Gallus gallus Telomeric repeat-binding factor 2 (TERF2)

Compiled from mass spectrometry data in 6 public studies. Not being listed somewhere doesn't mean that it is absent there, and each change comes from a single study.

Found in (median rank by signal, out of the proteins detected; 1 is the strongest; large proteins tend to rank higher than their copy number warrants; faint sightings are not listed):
- DT40 cells | rank 1900 of 6100 (1 study)
- bursa of Fabricius (Gallus gallus with Reticuloendotheliosis virus) | rank 2100 of 5600 (1 study)
- midbrain | rank 4000 of 5800 (1 study)

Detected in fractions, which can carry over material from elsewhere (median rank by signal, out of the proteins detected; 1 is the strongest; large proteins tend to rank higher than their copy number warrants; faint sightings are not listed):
- DT40 cells, chromatin | rank 1300 of 5700 (1 study)

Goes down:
- day 6 vs day 1 of chondrogenic culture — chondrogenic micromass cultures from chicken embryonic limb bud chondroprogenitor cells — 3.5x (n=3)

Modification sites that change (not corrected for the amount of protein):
- S325 phosphorylation (Q9PU53): 4 h incubation at 37.8 °C vs diapause — chicken embryos (blastoderm) — 1.5x higher (n=3)
- S562 phosphorylation (Q9PU53): 4 h incubation at 37.8 °C vs diapause — chicken embryos (blastoderm) — 1.3x higher (n=3)